Title: Tc00.1047053508723.24 (J domain-containing protein) in Trypanosoma cruzi

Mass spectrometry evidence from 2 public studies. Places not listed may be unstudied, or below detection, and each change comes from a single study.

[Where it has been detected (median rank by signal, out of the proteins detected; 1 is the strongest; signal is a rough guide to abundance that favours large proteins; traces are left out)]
amastigotes	no. 1600 of 4700 (1 study)
epimastigotes	no. 2100 of 7500 (1 study)
trypomastigotes	no. 1600 of 3400 (1 study)
cultured cells	no. 1800 of 3200 (1 study)
cultured cells (Trypanosoma cruzi with Rattus norvegicus)	no. 2200 of 3100 (1 study)

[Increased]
metacyclic trypomastigotes vs epimastigotes [Trypanosoma cruzi Sylvio X10 metacyclic trypomastigotes purified from culture vs Trypanosoma cruzi Sylvio X10 epimastigotes from axenic culture]: 2.9× (n=4)
amastigotes vs epimastigotes [Trypanosoma cruzi Sylvio X10 amastigotes purified from infected H9-C2 cardiomyocyte cultures vs Trypanosoma cruzi Sylvio X10 epimastigotes from axenic culture]: 1.9× (n=4)
cell-derived trypomastigotes vs epimastigotes [Trypanosoma cruzi Sylvio X10 cell culture-derived trypomastigotes from infected H9-C2 cardiomyocyte cultures vs Trypanosoma cruzi Sylvio X10 epimastigotes from axenic culture]: 1.8× (n=4)